**GPRASP2 G-protein coupled receptor-associated sorting protein 2 in Homo sapiens**

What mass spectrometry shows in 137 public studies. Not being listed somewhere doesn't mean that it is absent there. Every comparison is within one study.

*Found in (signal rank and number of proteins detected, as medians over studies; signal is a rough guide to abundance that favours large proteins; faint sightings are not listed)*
  LNCaP AI cells | #2300 of 6700 (1 study)
  iPSC-derived cortical neurons | #2000 of 4600 (1 study)
  CHME3 cells | #2000 of 3800 (1 study)
  HAP1 cells | #2900 of 7100 (9 studies, middle half 2300 to 3700)
  HEK293T cells | #3200 of 7200 (17 studies, middle half 2000 to 3800)
  MAST109 cells | #3600 of 8700 (1 study)
  embryoid bodies | #3300 of 7200 (1 study)
  fibroblasts (Homo sapiens with Murine respirovirus) | #3400 of 7300 (1 study)
  KBM-7 cells | #3500 of 7500 (1 study)
  Mast97 cells | #3800 of 8700 (1 study)
  fibroblasts | #3500 of 7300 (1 study)
  prefrontal cortex | #3800 of 8500 (1 study)
  HFFF-TERT fibroblasts (Homo sapiens with human cytomegalovirus) | #3300 of 5800 (1 study)
  cancer cell lines | #3700 of 7300 (1 study)
  Ishikawa cells | #3600 of 6800 (1 study)
  induced neurons | #4100 of 8700 (2 studies, 3000 to 5200)
  iPSC-derived neurons | #3800 of 7500 (2 studies, 3500 to 4100)
  293T cells | #3900 of 7600 (1 study)
  293T cells (Homo sapiens with Severe acute respiratory syndrome coronavirus 2) | #3900 of 7600 (1 study)
  ERα-CALUX cells | #3100 of 4700 (1 study)
  OVCAR-8 cells | #3900 of 6600 (1 study)
  hippocampus | #3300 of 4800 (1 study)
  embryonic stem cells | #4600 of 9300 (2 studies, 3800 to 5400)
  iPSC-derived neural cells | #4400 of 8300 (1 study)
  KCNR cells | #4600 of 8700 (1 study)
  HMC3 cells | #4400 of 8100 (2 studies, 3500 to 5400)
  A549-ACE2 cells (Homo sapiens with Severe acute respiratory syndrome coronavirus 2) | #3500 of 5200 (1 study)
  iPSC-derived neuronal cells | #4300 of 7600 (1 study)
  induced pluripotent stem cells | #4400 of 7600 (4 studies, 2900 to 6500)
  cortical organoids | #3800 of 5400 (2 studies, 3300 to 4200)
  mesenchymal stem cells | #4000 of 6300 (1 study)
  MIA PaCa-2 cells | #4100 of 6100 (1 study)
  telencephalic organoids | #4000 of 5900 (1 study)
  neurons | #4000 of 5800 (1 study)
  A549 cells (Homo sapiens with Simian adenovirus Y25 with Severe acute respiratory syndrome coronavirus 2) | #4300 of 6400 (1 study)
  DAOY cells | #4500 of 7000 (1 study)
  Huh7 cells | #4700 of 7600 (1 study)
  U2OS cells | #4700 of 7500 (4 studies, 4500 to 5000)
  SH-SY5Y cells | #5200 of 9000 (4 studies, 3600 to 5900)
  Huh7 cells (Homo sapiens with Severe acute respiratory syndrome coronavirus 2) | #4800 of 7600 (1 study)
  HEK293 cells | #5000 of 8100 (11 studies, middle half 4000 to 5400)
  HaCaT cells (Homo sapiens with Human alphaherpesvirus 1) | #4500 of 6600 (1 study)
  foreskin fibroblasts | #4700 of 7200 (1 study)
  iPSC-derived dopaminergic neurons | #5200 of 8800 (1 study)
  HFFF2 cells | #4600 of 6700 (1 study)
  HaCaT cells | #4600 of 6600 (1 study)
  22Rv1 cells | #4800 of 7300 (1 study)
  cerebral organoids | #4800 of 7200 (2 studies, 4400 to 5200)
  SW620 cells | #5100 of 7900 (1 study)
  glioma stem cells | #4800 of 7000 (1 study)
  white matter | #4800 of 6900 (1 study)
  HT-1080 cells | #5300 of 8200 (1 study)
  MCF7 cells | #5500 of 8600 (1 study)
  LM2 cells | #5100 of 7400 (1 study)
  iPSC-derived retinal pigment epithelium | #5200 of 7600 (1 study)
  A549 cells | #5300 of 7800 (2 studies, 4200 to 6500)
  valve interstitial cells | #5200 of 7600 (1 study)
  Flp-In T-REx 293 cells | #5500 of 8300 (1 study)
  TT cells | #5500 of 8100 (1 study)
  LNCaP cells | #5800 of 8800 (1 study)
  IMR-90 cells | #5800 of 8500 (1 study)
  NCI-H929 cells | #5900 of 8500 (1 study)
  D283 Med cells | #6300 of 9600 (1 study)
  T-REx-293 cells | #6100 of 8900 (1 study)
  Merkel cell carcinoma xenograft tumor (Homo sapiens with Mus musculus) | #6800 of 11000 (1 study)
  1321N1 cells | #7500 of 11000 (1 study)

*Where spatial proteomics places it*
  40S ribosome | U2OS cells
  cytosol | NCI-H1975 cells
  nucleus/chromatin | U2OS cells
  cytosol, including cytoskeleton | MCF7 cells

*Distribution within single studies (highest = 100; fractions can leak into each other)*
  LCC2 cells 100, MCF7 cells 79, HCC1569 cells 66, HCC1187 cells 62, down to HCC70 cells 38
  MDA-MB-157 cells 100, T47D cells 95, MCF7 cells 93, CAL-51 cells 86, down to HCC1419 cells 41
  MDA-MB-231 cells 100, HCC2157 cells 85, BT-549 cells 68, SUM185PE cells 58, down to MDA-MB-468 cells 48
  induced pluripotent stem cells 100, embryoid bodies 81, foreskin fibroblasts 41
  embryonic stem cells 100, embryoid bodies 41, foreskin fibroblasts 40
  RPMI-8402 cells 100, MOLT-4 cells 70, Kasumi-10 cells 57, REH cells 51, down to PEER cells 7
  HEK293T cells 100, SK-N-AS cells 18, Jurkat cells 14, CAL-33 cells 9
  HEK293T cells 100, U2OS cells 64, RPE1 cells 37, HCT116 cells 14
  fractions of HEK293T cells: whole 100, microsomes 86, REEP5-positive ER membrane vesicles 36

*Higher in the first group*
  cultured human cells (FamC set); Torin plus CK2 inhibitor vs Torin alone: 1.4× (n=4)
  cultured human cells (FamC set); Torin plus ATR inhibitor vs Torin alone: 1.6× (n=4)
  human HEK293 cells; ATP5F1B knockout vs wild type: quantified only in ATP5F1B KO (n=3)
  human HEK293T cells; chronic heat stress 39 °C for 4 days vs 37 °C, Hsp90α knockout: 1.5× (n=3)
  human HT-1080 fibrosarcoma cells; elesclomol with CuCl2 vs vehicle (DMSO): 1.4× (n=3)
  human hiPSC-derived Ngn2-induced neurons vs human hiPSCs; Ngn2-induced neurons (18 days) vs hiPSCs: 11× (n=2)
  H9 human embryonic stem cells differentiating into induced neurons by NGN2 induction; day 1 vs day 0 of neuronal differentiation: 1.4× (n=2)
  human iPSC-derived NGN2-induced glial-free excitatory neurons (igNeurons) differentiated from iPSCs; 9 days of differentiation vs undifferentiated iPSCs: 3.4× (n=3)
  human iPSC-derived NGN2-induced glial-free excitatory neurons (igNeurons) differentiated from iPSCs; day 40 neurons vs undifferentiated iPSCs: 3.7× (n=3)
  human iPSC-derived cells carrying doxycycline-inducible NGN2, cultured feeder-free; day 7 of neuronal induction vs undifferentiated iPSCs: 2.1× (n=3)
  human iPSC-derived cells carrying doxycycline-inducible NGN2, cultured feeder-free; day 14 of neuronal induction vs undifferentiated iPSCs: 1.9× (n=3)
  human induced pluripotent stem cells 201B7 vs human dermal fibroblasts HDF1388 in culture; iPSC 201B7 vs parental dermal fibroblasts: 1.9× (n=3)
  human induced pluripotent stem cells differentiated into keratinocytes in culture; passage 0 vs day 17 of differentiation: 1.6× (n=5)
  human KOLF2.1J iPSCs differentiated into neurons in culture; day 10 of neuronal differentiation vs undifferentiated iPSCs: 1.8× (n=5)
  human KOLF2.1J iPSCs differentiated into neurons in culture; day 14 of neuronal differentiation vs undifferentiated iPSCs: 1.9× (n=5)
  human KOLF2.1J iPSCs differentiated into neurons in culture; day 21 of neuronal differentiation vs undifferentiated iPSCs: 1.8× (n=5)
  human KOLF2.1J iPSCs differentiated into neurons in culture; day 28 of neuronal differentiation vs undifferentiated iPSCs: 1.8× (n=5)
  human LX2 hepatic stellate cells; A-83-01 vs no inhibitor, both with TGFb: 1.5× (n=3)
  human SW620 colorectal adenocarcinoma cells vs human SW480 colorectal adenocarcinoma cells; SW620 vs SW480 cells: 1.9× (n=3)

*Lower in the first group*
  cultured human cells; FBL knockdown vs scrambled control, 96 h: 1.4× (n=3)
  embryoid bodies differentiated from human HS980 embryonic stem cells vs human HS980 embryonic stem cells; embryoid body differentiation vs undifferentiated stem cells: 2.4× (n=3)
  patient-derived GNS166 glioma stem cells cultured as adherent neural stem cell cultures; 5 µM FRB44 vs untreated: 2.1× (n=4)
  patient-derived GNS166 glioma stem cells cultured as adherent neural stem cell cultures; 5 µM FRB56 vs untreated: 2.5× (n=4)
  human HAP1 cells; NUP58 hypomorphic mutant clones vs empty vector control, both early passage: 1.3× (n=3)
  human Flp-In T-REx HEK293 cells inducibly expressing V5-FLAG-tagged GCase or empty vector; L444P GCase overexpression vs empty vector: 1.5× (n=2)
  human HEK293 cells; BI03058451 (1 µM, 24 h) vs DMSO: 1.5× (n=3)
  human HEK293 cells; cycloheximide (100 µg/ml, 24 h) vs DMSO: 1.4× (n=3)
  human HEK293 cells; CC-885 (1 µM, 24 h) vs DMSO: 1.4× (n=3)
  human HEK293 wild-type cells; hypoxia (1% O2, 1 week) vs normoxia (21% O2): 2.2× (n=3)
  human HEK293T cells; NDUFA8 knockout vs wild type: 1.5× (n=3)
  human HEK293T cells; NDUFS2 knockout vs wild type: 1.8× (n=3)
  human HEK293T cells; ATP5PD knockout vs wild type: 1.7× (n=3)
  human HMC3 microglial cells; narciclasine (24 h) vs DMSO: 2× (n=3)
  day-12 induced neurons derived from human H9 embryonic stem cells; FAM134A/C double knockout vs wild type: 1.4× (n=3)
  day-12 induced neurons derived from human H9 embryonic stem cells; FAM134A/B/C and TEX264 quadruple knockout vs wild type: 1.5× (n=3)
  day-12 induced neurons derived from human H9 embryonic stem cells; FAM134A/B/C, TEX264 and CCPG1 quintuple knockout vs wild type: 1.5× (n=3)
  human induced pluripotent stem cells differentiated into keratinocytes in culture; day 17 of differentiation vs day 0: 2.4× (n=5)
  human KOLF2.1J iPSCs differentiated into neurons in culture; day 3 of neuronal differentiation vs undifferentiated iPSCs: 2.1× (n=5)
  human iPSC-derived (KOLF2.1J) neurons differentiated for 21 days; H1N1 (MOI 5, 48 h) vs mock infection: 1.5× (n=3)
  human Ff-I01 iPSCs differentiated into hepatocyte-like cells in 2D culture; day 7 of differentiation vs day 0 iPSCs: 2.2× (n=3)
  human Ff-I01 iPSCs differentiated into hepatocyte-like cells in 2D culture; day 9 of differentiation vs day 0 iPSCs: 2.2× (n=3)
  human Ff-I01 iPSCs differentiated into hepatocyte-like cells in 2D culture; day 11 of differentiation vs day 0 iPSCs: 2.3× (n=3)
  human MCF7 breast cancer cells; tamoxifen-resistant (TAMR) vs parental, both serum-starved and unstimulated: 2.9× (n=3)
  human MCF7 breast cancer cells; tamoxifen-resistant (TAMR) cells with 4-hydroxytamoxifen vs parental cells in normal medium: 2.3× (n=3)
  human MDA-MB-231 breast cancer cells; WEHI-092 (10 µM, 24 h) vs DMSO: 2.5× (n=5)
  human MDA-MB-231 breast cancer cells; WEHI-092 (6 h) vs DMSO: 1.7× (n=5)
  human MDA-MB-231 breast cancer cells; WEHI-092 (24 h) vs DMSO: 2.5× (n=5)
  human NB1 neuroblastoma cells; ALKAL2 with lorlatinib vs ALKAL2 alone, 24 h: 1.4× (n=2)
  hSYN1::dTomato-positive cells FACS-sorted from telencephalic organoids grown from human H9 dual reporter stem cells; day 120 vs day 40 in hSYN1::dTomato+ neurons: 1.4× (n=3)
  human PC3 cells; compound T (48 h) vs DMSO: 1.6× (n=3)

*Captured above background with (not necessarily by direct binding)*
  anti-FLAG pull-downs from human 293FT cells; FLAG-SPSB1 pull-down vs empty vector pull-down: 9.8× (n=4)
  anti-FLAG pull-downs from human 293GP cells; FLAG-RSK3 pull-down vs empty FLAG vector pull-down: quantified only in FLAG-RSK3 (n=3)
  streptavidin pull-downs of biotinylated proteins from human cells with doxycycline-inducible TurboID fusions; RAF1 catalytic domain-TurboID vs GFP-TurboID, both in full medium: 2× (n=3)
  streptavidin pull-downs of biotinylated proteins from human cells with doxycycline-inducible TurboID fusions; RAF1 catalytic domain-TurboID vs GFP-TurboID, both serum starved for 20 h: 2.2× (n=3)
  streptavidin pull-downs of biotinylated proteins from human cells with doxycycline-inducible TurboID fusions; RAF1 catalytic domain-TurboID vs GFP-TurboID, both amino acid starved for 30 min: 2.5× (n=3)
  anti-FLAG pull-downs from human HAP1 cells; HDAC1-FLAG pull-down vs control pull-down: 2.1× (n=3)
  Sec61b pull-downs from human HEK293 cells; wild-type Sec61b pull-down vs control pull-down: 14× (n=2)
  Sec61b pull-downs from human HEK293 cells; wild-type Sec61b pull-down with ER stress-inducing drug vs control pull-down: 16× (n=2)
  anti-HA immunoprecipitates from human HEK293 cells stably expressing GFP or HA-tagged mouse iRhom2; wild-type iRhom2-3xHA pull-down vs GFP control: quantified only in wild-type iRhom2 (n=3)
  anti-GFP pull-downs from human HEK293 cells; GFP-NRBP1 pull-down vs wild-type cells (no GFP), untreated: 3.8× (n=5, technical repeats)
  anti-GFP pull-downs from human HEK293 cells; GFP-NRBP1 pull-down vs wild-type cells (no GFP), both treated with 0.5 M sorbitol for 30 min: 3.4× (n=5, technical repeats)
  streptavidin pull-downs from human HEK293T cells transiently expressing BirA* fusion proteins; BirA*-LSD1 pull-down vs BirA*-NLS: quantified only in LSD1 bait (n=3)
  streptavidin pull-downs from human HEK293T cells transiently expressing BirA* fusion proteins; HDAC1-BirA* pull-down vs BirA*-NLS: quantified only in HDAC1 bait (n=3)
  streptavidin pull-downs from human HEK293T cells transiently expressing BirA* fusion proteins; BirA*-PHF21A pull-down vs BirA*-NLS: quantified only in PHF21A bait (n=3)
  anti-GFP pull-downs from human HEK293T cells transiently expressing GFP-fusion proteins; GFP-TRIB3 pull-down vs GFP alone: quantified only in TRIB3 WT (n=3)
  anti-GFP pull-downs from human HEK293T cells transiently expressing GFP-fusion proteins; GFP-TRIB3 N-terminal deletion pull-down vs GFP alone: quantified only in TRIB3 dN (n=3)
  anti-GFP pull-downs from human HEK293T cells transiently expressing GFP-fusion proteins; GFP-TRIB3 C-terminal deletion pull-down vs GFP alone: quantified only in TRIB3 dC (n=3)
  anti-GFP pull-downs from human HEK293T cells transiently expressing GFP-fusion proteins; GFP-TRIB2 pull-down vs GFP alone: 3.4× (n=3)
  streptavidin pull-downs from human HEK293T (Flp-In T-REx 293) cells with tetracycline-induced expression of the biotin ligase BirA*, grown with biotin; PSMA4-BirA* pull-down vs BirA* alone: 2.9× (n=4)
  streptavidin pull-downs from human HEK293T (Flp-In T-REx 293) cells with tetracycline-induced expression of the biotin ligase BirA*, grown with biotin; PSMC2-BirA* pull-down vs BirA* alone: 4.2× (n=4)
  BioID streptavidin pull-downs from human HEK293T cells; TRMT112-BirA* pull-down vs BirA* alone: 2.9× (n=5)
  BioID streptavidin pull-downs from human HEK293T cells; TRMT112-BirA* pull-down vs eGFP-BirA*: 3.1× (n=5)
  streptavidin pull-downs of biotinylated proteins from human HEK293T cells transiently expressing APEX2 fusion proteins; GPER1-APEX2 proximity labelling vs APEX2-NES control: 2.3× (n=3)

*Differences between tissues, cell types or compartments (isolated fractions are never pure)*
  Homo sapiens; fibroblasts vs iPSCs: 2.3× lower (n=3)
  Homo sapiens; foreskin fibroblasts vs HS980 embryonic stem cells: 2.4× lower (n=3)

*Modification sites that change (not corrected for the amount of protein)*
  K363 acetylation (Q96D09): human HAP1 cells; HDAC3 knockout with catalytically inactive HDAC3 vs wild type: 2× higher (n=3)
  S328 phosphorylation (Q96D09): human pancreatic ductal adenocarcinoma cells; copanlisib plus subasumstat (24 h) vs vehicle control (24 h): 1.5× higher (n=3)
  S328 and/or S330 phosphorylation (Q96D09): human U251 glioblastoma cells; 10 µM L41 (72 h) vs untreated: 1.7× lower (n=4)
  S328 and/or S330 phosphorylation (Q96D09): human U251 glioblastoma cells; 10 µM ALGERNON (72 h) vs untreated: 1.7× lower (n=4)
  S330 phosphorylation (Q96D09): human pancreatic ductal adenocarcinoma cells; copanlisib plus subasumstat (24 h) vs vehicle control (24 h): 1.5× higher (n=3)
  S512 phosphorylation (Q96D09): human PANC-1 pancreatic carcinoma cells; vvDD-IL2 vaccinia virus infection vs mock: 1.5× lower (n=4)
  S512 phosphorylation (Q96D09): differentiated human SGBS adipocytes at day 12; 2 µM rosiglitazone vs solvent control: quantified only in rosiglitazone (n=4)
  S512 phosphorylation (Q96D09): human pluripotent stem cells differentiating into cerebral organoids; 4 days vs 0 min of differentiation: 1.4× higher (n=4)
  S512 phosphorylation (Q96D09): human U251 glioblastoma cells; 10 µM L41 (72 h) vs untreated: 2.2× lower (n=4)